## Pmi Transmembrane protein 11 homolog, mitochondrial in Drosophila melanogaster [Q8IQ56]

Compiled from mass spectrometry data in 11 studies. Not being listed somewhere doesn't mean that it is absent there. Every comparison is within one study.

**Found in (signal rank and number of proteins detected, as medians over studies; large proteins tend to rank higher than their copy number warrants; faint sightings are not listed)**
• head — no. 1300 of 5300 (3 studies, 900 to 1800)
• flight muscle — no. 990 of 2200 (1 study)
• prepupa — no. 2200 of 6900 (1 study)
• larva — no. 2100 of 5100 (2 studies, 1700 to 2500)
• whole body — no. 2000 of 3100 (3 studies, 990 to 2100)

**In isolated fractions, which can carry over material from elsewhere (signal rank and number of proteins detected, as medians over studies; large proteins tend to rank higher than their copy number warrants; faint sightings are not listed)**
• Kc167 cells, nucleus — no. 1000 of 3600 (1 study)

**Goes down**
• indirect flight muscles of adult Drosophila melanogaster | salm knockdown vs wild type | 2.7-fold (n=2)
• Drosophila S2R+ cells | Fl(2)d knockdown vs lacZ control knockdown | 2.2-fold (n=4)
• whole Drosophila melanogaster flies | germ-free vs conventionally reared | 3.5-fold (n=3)

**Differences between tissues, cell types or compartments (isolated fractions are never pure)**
• Drosophila melanogaster | jump muscle vs flight muscle | 7.2-fold lower (n=2)